Title: Proteins in the culture supernatant of untreated Mycobacterium tuberculosis [1-195 of 783]

The medium from untreated Mycobacterium tuberculosis (strain HKBS1) cultures was collected after the cells were removed and analysed by label-free LC-MS/MS. Culture filtrates of this bacterium contain both actively secreted proteins and cytoplasmic proteins released from lysed or leaky cells.

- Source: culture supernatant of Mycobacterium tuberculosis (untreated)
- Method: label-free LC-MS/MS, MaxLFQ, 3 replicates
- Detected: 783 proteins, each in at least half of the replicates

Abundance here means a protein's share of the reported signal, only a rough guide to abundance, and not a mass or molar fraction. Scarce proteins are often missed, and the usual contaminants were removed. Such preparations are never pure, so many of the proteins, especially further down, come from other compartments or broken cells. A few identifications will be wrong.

1. groEL2, Chaperonin GroEL 2 [P9WPE7]	4.2%
2. groES, Co-chaperonin GroES [P9WPE5]	3.4%
3. hspX, Alpha-crystallin [P9WMK1]	3.2%
4. tuf, Elongation factor Tu [P9WNN1]	2.5%
5. hrp1, Hypoxic response protein 1 [P9WJA3]	2%
6. metE, 5-methyltetrahydropteroyltriglutamate--homocysteine methyltransferase [P9WK07]	1.7%
7. acpM, Meromycolate extension acyl carrier protein [P9WQF3]	1.5%
8. Rv2623, Universal stress protein Rv2623 [P9WFD7]	1.5%
9. dnaK, Chaperone protein DnaK [P9WMJ9]	1.3%
10. rplL, Large ribosomal subunit protein bL12 [P9WHE3]	1.3%
11. mihF, Integration host factor [P71658]	1.1%
12. katG, Catalase-peroxidase [P9WIE5]	0.98%
13. ppiA, Peptidyl-prolyl cis-trans isomerase A [P9WHW3]	0.92%
14. Rv1211, Conserved protein [CCP43967.1]	0.91%
15. etfA, Electron transfer flavoprotein subunit alpha [P9WNG9]	0.88%
16. metK, S-adenosylmethionine synthase [P9WGV1]	0.86%
17. fba, Fructose-bisphosphate aldolase [P9WQA3]	0.76%
18. sucC, Succinate--CoA ligase [ADP-forming] subunit beta [P9WGC5]	0.76%
19. cspA, Probable cold shock protein A [P9WP75]	0.75%
20. groEL1, Chaperonin GroEL 1 [P9WPE9]	0.72%
21. Rv3295, Probable transcriptional regulatory protein (probably TetR-family) [CCP46114.1]	0.72%
22. TB9.4 [CCP46024.1]	0.65%
23. hbhA, Heparin-binding hemagglutinin [P9WIP9]	0.63%
24. desA1, Putative acyl-[acyl-carrier-protein] desaturase DesA1 [P9WNZ7]	0.61%
25. bfrB, Bacterioferritin BfrB [P9WNE5]	0.61%
26. Rv2140c, UPF0098 protein Rv2140c [P9WFN1]	0.59%
27. TB16.3 [CCP44962.1]	0.59%
28. ilvC, Ketol-acid reductoisomerase (NADP(+)) [P9WKJ7]	0.58%
29. tsf, Elongation factor Ts [P9WNM1]	0.55%
30. etfB, Electron transfer flavoprotein subunit beta [P9WNG7]	0.54%
31. ahcY, Adenosylhomocysteinase [P9WGV3]	0.53%
32. desA2, Putative acyl-[acyl-carrier-protein] desaturase DesA2 [P9WNZ5]	0.53%
33. kasB, 3-oxoacyl-[acyl-carrier-protein] synthase 2 [P9WQD7]	0.53%
34. glnA1, Glutamine synthetase [P9WN39]	0.53%
35. sucD, Succinate--CoA ligase [ADP-forming] subunit alpha [P9WGC7]	0.52%
36. fadD32, Long-chain-fatty-acid--AMP ligase FadD32 [O53580]	0.5%
37. fusA, Elongation factor G [P9WNM7]	0.49%
38. mdh, Malate dehydrogenase [P9WK13]	0.49%
39. sodB, Superoxide dismutase [Fe] [P9WGE7]	0.47%
40. acg, Putative NAD(P)H nitroreductase acg [P9WIZ9]	0.47%
41. sseC2, Uncharacterized protein Rv0814c [P0CG95]	0.46%
42. eno, Enolase [P9WNL1]	0.45%
43. ssb, Single-stranded DNA-binding protein [P9WGD5]	0.45%
44. clpB, Chaperone protein ClpB [P9WPD1]	0.44%
45. cysA1, Putative thiosulfate sulfurtransferase [P9WHF9]	0.44%
46. gap, Glyceraldehyde-3-phosphate dehydrogenase [P9WN83]	0.44%
47. espR, Nucleoid-associated protein EspR [P9WJB7]	0.43%
48. Rv3716c, Nucleoid-associated protein Rv3716c [P9WNR9]	0.43%
49. Rv0569, Uncharacterized protein Rv0569 [P9WM83]	0.42%
50. frr, Ribosome-recycling factor [P9WGY1]	0.42%
51. Rv1996, Universal stress protein Rv1996 [P9WLP1]	0.4%
52. glcB, Malate synthase G [P9WK17]	0.39%
53. nrdE, Ribonucleoside-diphosphate reductase subunit alpha [P9WH75]	0.39%
54. kasA, 3-oxoacyl-[acyl-carrier-protein] synthase 1 [P9WQD9]	0.39%
55. fadA3, Probable beta-ketoacyl CoA thiolase FadA3 [CCP43825.1]	0.38%
56. mpt64, Immunogenic protein MPT64 [P9WIN9]	0.37%
57. Rv2204c, Protein Rv2204c [P9WMN5]	0.37%
58. fdxA, Ferredoxin [P9WNE7]	0.36%
59. accD5, Biotin-dependent acetyl-/propionyl-coenzyme A carboxylase beta5 subunit [P9WQH7]	0.36%
60. rpoA, DNA-directed RNA polymerase subunit alpha [P9WGZ1]	0.36%
61. TB18.5 [CCP42890.1]	0.36%
62. wag31, Cell wall synthesis protein Wag31 [P9WMU1]	0.35%
63. gltA2, Citrate synthase 1 [P9WPD5]	0.35%
64. adhC, NADP-dependent alcohol dehydrogenase C [P9WQC5]	0.35%
65. Rv2280, Uncharacterized FAD-linked oxidoreductase Rv2280 [P9WIT1]	0.35%
66. hadB, (3R)-hydroxyacyl-ACP dehydratase subunit HadB [CCP43379.1]	0.35%
67. Rv1738, Uncharacterized protein Rv1738 [P9WLS3]	0.34%
68. clpP1, ATP-dependent Clp protease proteolytic subunit 1 [P9WPC5]	0.34%
69. icd-2, Isocitrate dehydrogenase [NADP] 2 [O53611]	0.33%
70. fadA, Putative acyltransferase Rv0859 [O53871]	0.33%
71. mymT, Metallothionein [P9WK09]	0.32%
72. pnp, Polyribonucleotide nucleotidyltransferase [P9WI57]	0.31%
73. echA21, Possible enoyl-CoA hydratase EchA21 (enoyl hydrase) (unsaturated acyl-CoA hydratase) (crotonase) [CCP46603.1]	0.31%
74. atpD, ATP synthase subunit beta [P9WPU5]	0.31%
75. acn, Aconitate hydratase A [O53166]	0.31%
76. Rv2971, Aldo-keto reductase Rv2971 [P9WQA5]	0.3%
77. tpx, Thiol peroxidase [P9WG35]	0.29%
78. adoK, Adenosine kinase [P9WID5]	0.29%
79. greA, Transcription elongation factor GreA [P9WMT9]	0.29%
80. grpE, Protein GrpE [P9WMT5]	0.29%
81. tal, Transaldolase [P9WG33]	0.29%
82. Rv3161c, Possible dioxygenase [CCP45972.1]	0.28%
83. tkt, Transketolase [P9WG25]	0.28%
84. dlaT, Dihydrolipoyllysine-residue acetyltransferase component of pyruvate dehydrogenase complex [P9WIS7]	0.28%
85. prs, Ribose-phosphate pyrophosphokinase [P9WKE3]	0.28%
86. glpX, Fructose-1,6-bisphosphatase class 2 [P9WN21]	0.28%
87. cfp32, Putative glyoxylase CFP32 [P9WIR3]	0.27%
88. tig, Trigger factor [P9WG55]	0.26%
89. mtcA1, Beta-carbonic anhydrase 1 [P9WPJ7]	0.26%
90. Rv1461, Iron-sulfur cluster assembly SufBD family protein Rv1461 [P9WFP7]	0.26%
91. fadB, Probable fatty oxidation protein FadB [CCP43608.1]	0.26%
92. accA3, Biotin-dependent acyl-coenzyme A carboxylase alpha3 subunit [P96890]	0.26%
93. rho, Transcription termination factor Rho [P9WHF3]	0.26%
94. echA3, Probable enoyl-CoA hydratase EchA3 (enoyl hydrase) (unsaturated acyl-CoA hydratase) (crotonase) [CCP43373.1]	0.25%
95. fadE25, Probable acyl-CoA dehydrogenase FadE25 [P9WQG1]	0.25%
96. Rv2699c, Conserved hypothetical protein [CCP45497.1]	0.25%
97. Rv0566c, Nucleotide-binding protein Rv0566c [P9WFK9]	0.24%
98. Rv1636, Universal stress protein Rv1636 [P9WFC9]	0.24%
99. fumC, Fumarate hydratase class II [P9WN93]	0.24%
100. echA16, Probable enoyl-CoA hydratase EchA16 (enoyl hydrase) (unsaturated acyl-CoA hydratase) (crotonase) [CCP45632.1]	0.24%
101. esxO, ESAT-6-like protein EsxO [P9WNI7]	0.24%
102. Rv1732c, Conserved protein [CCP44498.1]	0.23%
103. dnaN, Beta sliding clamp [P9WNU1]	0.23%
104. htdY, 3-hydroxyacyl-thioester dehydratase Y [I6YBZ8]	0.23%
105. Rv2302, Uncharacterized protein Rv2302 [P9WLD5]	0.23%
106. Rv0730, GCN5-related N-acetyltransferase [CCP43475.1]	0.22%
107. garA, Glycogen accumulation regulator GarA [P9WJA9]	0.22%
108. Rv3127, Uncharacterized protein Rv3127 [P9WL07]	0.21%
109. fhaA, FHA domain-containing protein FhaA [P71590]	0.21%
110. serA, D-3-phosphoglycerate dehydrogenase [P9WNX3]	0.21%
111. fadA2, Probable acetyl-CoA acyltransferase FadA2 (3-ketoacyl-CoA thiolase) (beta-ketothiolase) [CCP42972.1]	0.21%
112. nusG, Transcription termination/antitermination protein NusG [P9WIU9]	0.21%
113. Rv2557, Uncharacterized protein Rv2557 [P9WLA5]	0.2%
114. ilvX, Putative acetolactate synthase large subunit IlvX [O53554]	0.2%
115. glyA2, Serine hydroxymethyltransferase 2 [P9WGI7]	0.2%
116. sseA, Putative thiosulfate sulfurtransferase SseA [P9WHF7]	0.2%
117. Rv0801, Conserved protein [CCP43549.1]	0.2%
118. fdxC, Probable ferredoxin FdxC [CCP43933.1]	0.2%
119. secE2, Calcium dodecin [Q6MX43]	0.2%
120. echA8, Probable enoyl-CoA hydratase EchA8 [P9WNN9]	0.2%
121. serC, Phosphoserine aminotransferase [P9WQ73]	0.2%
122. Rv2603c, Probable transcriptional regulatory protein Rv2603c [P9WGA5]	0.19%
123. ideR, Iron-dependent repressor IdeR [P9WMH1]	0.19%
124. Rv3075c, Conserved protein [CCP45884.1]	0.19%
125. glgP, Glycogen phosphorylase [P9WMW1]	0.19%
126. ndkA, Nucleoside diphosphate kinase [P9WJH7]	0.19%
127. fabG4, 3-oxoacyl-[acyl-carrier-protein] reductase [NADH] [I6Y778]	0.19%
128. fadE10, Probable acyl-CoA dehydrogenase FadE10 [P9WQF7]	0.18%
129. Rv0635, UPF0336 protein Rv0635 [P9WFK1]	0.18%
130. trxA, Thioredoxin [P9WG67]	0.17%
131. Rv0925c, Conserved protein [CCP43673.1]	0.17%
132. lpdC, Dihydrolipoyl dehydrogenase [P9WHH9]	0.17%
133. aceE, Pyruvate dehydrogenase E1 component [P9WIS9]	0.17%
134. nadC, Nicotinate-nucleotide pyrophosphorylase [carboxylating] [P9WJJ7]	0.17%
135. Rv0250c, Uncharacterized protein Rv0250c [O53672]	0.17%
136. glyA1, Serine hydroxymethyltransferase 1 [P9WGI9]	0.17%
137. fadD31, Probable acyl-CoA ligase FadD31 (acyl-CoA synthetase) (acyl-CoA synthase) [CCP44692.1]	0.16%
138. rpoC, DNA-directed RNA polymerase subunit beta' [P9WGY7]	0.16%
139. Rv0810c, Conserved hypothetical protein [CCP43558.1]	0.16%
140. pckG, Phosphoenolpyruvate carboxykinase [GTP] [P9WIH3]	0.16%
141. fadE22, Probable acyl-CoA dehydrogenase FadE22 [CCP45870.1]	0.15%
142. lsr2, Nucleoid-associated protein Lsr2 [P9WIP7]	0.15%
143. devR, DNA-binding transcriptional activator DevR/DosR [P9WMF9]	0.15%
144. pepQ, Probable cytoplasmic peptidase PepQ [CCP45330.1]	0.15%
145. Rv1498A, Conserved protein [CCP44260.1]	0.15%
146. fadD28, Long-chain-fatty-acid--AMP ligase FadD28 [P9WQ59]	0.15%
147. ricR, Copper-sensing transcriptional repressor RicR [O07434]	0.15%
148. pdxS, Pyridoxal 5'-phosphate synthase subunit PdxS [P9WII9]	0.15%
149. adk, Adenylate kinase [P9WKF5]	0.15%
150. Rv1638A, Conserved hypothetical protein [CCP44403.1]	0.15%
151. rpoB, DNA-directed RNA polymerase subunit beta [P9WGY9]	0.14%
152. Rv2159c, Alkyl hydroperoxide reductase Rv2159c [O06218]	0.14%
153. espL, ESX-1 secretion-associated protein EspL [P9WJB9]	0.14%
154. Rv2005c, Universal stress protein Rv2005c [P9WLN1]	0.14%
155. Rv0787A, Conserved protein [CCP43535.1]	0.14%
156. Rv2030c, Uncharacterized protein Rv2030c [P9WLM1]	0.14%
157. ispG, 4-hydroxy-3-methylbut-2-en-1-yl diphosphate synthase (flavodoxin) [P9WKG3]	0.14%
158. Rv1144, Uncharacterized oxidoreductase Rv1144 [P9WGQ7]	0.14%
159. Rv0854, Conserved protein [CCP43602.1]	0.14%
160. gatA, Glutamyl-tRNA(Gln) amidotransferase subunit A [P9WQA1]	0.14%
161. gnd2, Probable 6-phosphogluconate dehydrogenase,decarboxylating Gnd2 [CCP43876.1]	0.14%
162. tpiA, Triosephosphate isomerase [P9WG43]	0.14%
163. leuB, 3-isopropylmalate dehydrogenase [P9WKK9]	0.14%
164. fas, Probable fatty acid synthase Fas (fatty acid synthetase) [CCP45318.1]	0.13%
165. Rv0458, Probable aldehyde dehydrogenase [P9WNY1]	0.13%
166. pgk, Phosphoglycerate kinase [P9WID1]	0.13%
167. pspA, PspA protein [P9WHP5]	0.13%
168. fbpA, Diacylglycerol acyltransferase/mycolyltransferase Ag85A [P9WQP3]	0.13%
169. atpA, ATP synthase subunit alpha [P9WPU7]	0.13%
170. pks13, Polyketide synthase Pks13 [I6X8D2]	0.13%
171. bcp, Putative peroxiredoxin Rv2521 [P9WIE1]	0.13%
172. map, Methionine aminopeptidase 2 [P9WK19]	0.13%
173. Rv0360c, Conserved protein [CCP43090.1]	0.13%
174. fadE6, Probable acyl-CoA dehydrogenase FadE6 [CCP43000.1]	0.13%
175. pepN, Probable aminopeptidase N PepN (Lysyl aminopeptidase) (LYS-AP) (alanine aminopeptidase) [CCP45260.1]	0.13%
176. Rv0634A, Uncharacterized protein Rv0634A [P9WKS5]	0.13%
177. efp, Elongation factor P [P9WNM3]	0.13%
178. kgd, Multifunctional 2-oxoglutarate metabolism enzyme [P9WIS5]	0.13%
179. adhB, Alcohol dehydrogenase B [P9WQC7]	0.12%
180. echA6, Probable enoyl-CoA hydratase EchA6 [P9WNP1]	0.12%
181. vapB47, Antitoxin VapB47 [P9WF23]	0.12%
182. ppa, Inorganic pyrophosphatase [P9WI55]	0.12%
183. Rv3722c, Aspartate aminotransferase [O69689]	0.12%
184. dapA, 4-hydroxy-tetrahydrodipicolinate synthase [P9WP25]	0.12%
185. Rv1558, F420H(2)-dependent quinone reductase Rv1558 [P9WP11]	0.12%
186. gmdA, GDP-D-mannose dehydratase GmdA (GDP-mannose 4,6 dehydratase) (GMD) [CCP44275.1]	0.12%
187. Rv2993c, Protein Rv2993c [I6Y276]	0.12%
188. carD, RNA polymerase-binding transcription factor CarD [P9WJG3]	0.12%
189. gcvT, Aminomethyltransferase [P9WN51]	0.12%
190. pyk, Pyruvate kinase [P9WKE5]	0.12%
191. qor, Probable quinone reductase Qor (NADPH:quinone reductase) (zeta-crystallin homolog protein) [CCP44213.1]	0.12%
192. gatB, Aspartyl/glutamyl-tRNA(Asn/Gln) amidotransferase subunit B [P9WN61]	0.11%
193. dapB, 4-hydroxy-tetrahydrodipicolinate reductase [P9WP23]	0.11%
194. rpiB, Ribose-5-phosphate isomerase B [P9WKD7]	0.11%
195. Rv2229c, Uncharacterized protein Rv2229c [P9WLH3]	0.11%

The most abundant proteins are mainly chaperones (GroEL2, GroES, DnaK), elongation factor Tu and metabolic enzymes that normally reside in the cytoplasm. Much of this list probably reflects release from cells rather than dedicated secretion. The dormancy proteins HspX, Hrp1 and Rv2623 are also prominent, as are the known filtrate antigens HbhA and KatG.